## LOC100786618 (Late embryogenesis abundant protein ECP63-like domain-containing protein), Glycine max

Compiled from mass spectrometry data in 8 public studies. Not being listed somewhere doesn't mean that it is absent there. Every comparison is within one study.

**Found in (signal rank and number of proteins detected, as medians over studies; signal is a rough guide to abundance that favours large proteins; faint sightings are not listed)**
  radicle: #32 of 3100 (1 study)
  alternative protein food: #38 of 4300 (1 study)
  tempeh (microbial community with Glycine max): #22 of 1100 (1 study)
  seed: #42 of 1800 (2 studies, 33 to 50)
  soy milk: #19 of 160 (1 study)
  tofu: #61 of 1300 (1 study)
  root: #550 of 5500 (1 study)

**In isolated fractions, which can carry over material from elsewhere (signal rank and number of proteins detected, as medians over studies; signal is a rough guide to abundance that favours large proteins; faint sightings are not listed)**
  seed, protein isolate: #30 of 220 (1 study)

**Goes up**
  50 mM CaCl2 vs water — radicles of germinating soybean seeds — 2.5x (n=3)
  flooding (2 days) vs non-flooded, in wild type — roots including hypocotyl of 4-day-old soybean seedlings, cultivar Enrei — 2x (n=3)
  flooding (2 days) vs non-flooded, in mutant line — roots including hypocotyl of 4-day-old soybean seedlings, flooding-tolerant mutant line — 2.3x (n=3)